Tc00.1047053507677.50 – Uncharacterized protein in Trypanosoma cruzi

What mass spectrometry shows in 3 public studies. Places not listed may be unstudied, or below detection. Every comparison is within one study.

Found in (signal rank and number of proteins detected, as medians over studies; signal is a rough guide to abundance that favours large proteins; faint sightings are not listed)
- amastigotes	no. 920 of 4700 (1 study)
- trypomastigotes	no. 1300 of 3400 (1 study)
- cultured cells (Trypanosoma cruzi with Rattus norvegicus)	no. 1300 of 3100 (1 study)
- cultured cells	no. 1300 of 2600 (2 studies, 880 to 1700)
- epimastigotes	no. 2700 of 7500 (1 study)

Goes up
- amastigotes vs epimastigotes [Trypanosoma cruzi Sylvio X10 amastigotes purified from infected H9-C2 cardiomyocyte cultures vs Trypanosoma cruzi Sylvio X10 epimastigotes from axenic culture]: 1.5× (n=4)

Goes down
- metacyclic trypomastigotes vs epimastigotes [Trypanosoma cruzi Sylvio X10 metacyclic trypomastigotes purified from culture vs Trypanosoma cruzi Sylvio X10 epimastigotes from axenic culture]: 1.9× (n=4)